Bordetella pertussis serine O-acetyltransferase (srpH)

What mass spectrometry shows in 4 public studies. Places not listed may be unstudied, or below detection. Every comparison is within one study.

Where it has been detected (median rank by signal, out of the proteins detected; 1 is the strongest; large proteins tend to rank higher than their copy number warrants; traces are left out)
- cultured cells	no. 720 of 1500 (4 studies, 430 to 960)

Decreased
- hfq deletion vs wild type, both in iron-depleted medium [Bordetella pertussis Tohama I cultured in Steiner-Scholte medium]: 1.6x (n=4)
- iron-depleted vs iron-replete medium, hfq mutant [Bordetella pertussis Tohama I cultured in Steiner-Scholte medium]: 3.4x (n=4)